Title: Homo sapiens MPIG6B – Megakaryocyte and platelet inhibitory receptor G6b

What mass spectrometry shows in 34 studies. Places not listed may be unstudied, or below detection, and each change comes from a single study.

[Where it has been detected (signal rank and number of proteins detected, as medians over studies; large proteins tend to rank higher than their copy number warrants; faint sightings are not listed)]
* platelets	no. 180 of 3100 (7 studies, 120 to 460)
* blood	no. 280 of 3400 (1 study)
* blood platelets	no. 360 of 2600 (4 studies, 150 to 730)
* occipital artery	no. 650 of 4200 (1 study)
* peripheral blood mononuclear cells	no. 1000 of 6300 (3 studies, 310 to 3500)
* thrombus	no. 780 of 1800 (2 studies, 560 to 1000)
* pelvis bone marrow	no. 1700 of 5500 (1 study)
* temporal artery	no. 1600 of 4200 (1 study)
* monocytes	no. 1400 of 3000 (1 study)
* bone marrow plasma cells	no. 1500 of 2800 (1 study)
* vertebra bone marrow	no. 2200 of 5400 (1 study)
* T cells	no. 2600 of 4000 (1 study)
* CD4+CCR6+ T cells	no. 3000 of 5000 (1 study)
* CD34+ bone marrow cells	no. 2800 of 4100 (1 study)
* skull bone marrow	no. 3000 of 4300 (1 study)
* HEL cells	no. 3600 of 5500 (1 study)

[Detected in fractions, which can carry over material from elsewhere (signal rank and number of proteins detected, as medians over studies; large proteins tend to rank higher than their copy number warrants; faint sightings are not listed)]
* platelets, extracellular vesicles	no. 58 of 810 (1 study)
* blood plasma, extracellular vesicles	no. 190 of 830 (5 studies, 43 to 230)
* platelets, secretome	no. 440 of 1900 (1 study)

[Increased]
* 1 month after liposomal amphotericin B treatment vs active disease before treatment — plasma-derived extracellular vesicles from patients with visceral leishmaniasis — 2× (n=3, technical repeats)
* subarachnoid hemorrhage vs control — cerebrospinal fluid from human patients — 3.3× (n=4)
* reconditioning with whole blood vs decellularized — tissue-engineered human veins — 2.4× (n=15)

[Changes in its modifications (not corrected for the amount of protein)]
* S226 phosphorylation (O95866): CRP-XL (10 µg/ml, 5 min) vs resting — washed blood platelets from healthy adult volunteers — 1.3× lower (n=5)
* Y211 phosphotyrosine (O95866): CRP-XL (10 µg/ml, 5 min) vs resting — washed blood platelets from healthy adult volunteers — 1.5× lower (n=5)
* Y237 phosphotyrosine (O95866): CRP-XL (10 µg/ml, 5 min) vs resting — washed blood platelets from healthy adult volunteers — 2× lower (n=5)